## HNRNPUL1, Heterogeneous nuclear ribonucleoprotein U like 1 in Sus scrofa

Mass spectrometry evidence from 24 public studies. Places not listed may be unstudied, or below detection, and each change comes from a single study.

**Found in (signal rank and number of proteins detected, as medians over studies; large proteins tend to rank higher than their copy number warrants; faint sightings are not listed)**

- peripheral blood mononuclear cells; #370 of 2800 (1 study)
- granulosa cells; #450 of 3700 (2 studies, 290 to 620)
- endometrium; #640 of 5100 (1 study)
- airway leukocytes; #510 of 2400 (1 study)
- breast; #600 of 2200 (1 study)
- lung; #1000 of 4200 (2 studies, 900 to 1200)
- pancreas; #1400 of 6500 (2 studies, 990 to 1800)
- lung lower lobe; #990 of 3200 (1 study)
- right atrium; #1300 of 5200 (1 study)
- right ventricle; #1300 of 5000 (1 study)
- left atrium; #1400 of 5200 (1 study)
- lung upper lobe; #1000 of 2900 (1 study)
- left ventricle; #1400 of 5000 (1 study)
- pancreatic ductal organoids; #1800 of 8300 (1 study)
- glomerulus; #860 of 1400 (1 study)
- heart; #1200 of 2400 (1 study)
- proximal colon; #1400 of 3500 (1 study)
- liver; #1900 of 5600 (1 study)
- kidney; #1600 of 3300 (1 study)
- lung; #1900 of 4600 (1 study)
- duodenum; #1800 of 3500 (1 study)
- cecum; #2000 of 3500 (1 study)
- anterior pituitary cells; #2700 of 6400 (1 study)
- longissimus dorsi muscle; #2500 of 5100 (1 study)
- cerebral cortex; #2600 of 4600 (1 study)
- ileum; #2200 of 3300 (1 study)
- caudate nucleus; #3200 of 5100 (1 study)

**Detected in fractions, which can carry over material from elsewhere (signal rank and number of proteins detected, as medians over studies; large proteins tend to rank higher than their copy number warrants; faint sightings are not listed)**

- liver, cytosol; #290 of 1300 (1 study)

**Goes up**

- Duchenne muscular dystrophy model (DMD exon 52 deletion) vs wild type, in skeletal muscle (tibialis cranialis) of 3.5-month-old pigs: 1.8x (n=3)

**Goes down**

- 240 days vs 60 days of age, in backfat of Ningxiang barrow pigs: 1.3x (n=3)
- 6 months vs 0 months old, large-body Lijiang pigs, in longissimus dorsi muscle of large-body Lijiang pigs: 3x (n=3)
- 6 months vs 0 months old, small-body Lijiang pigs, in longissimus dorsi muscle of small-body Lijiang pigs: 1.7x (n=3)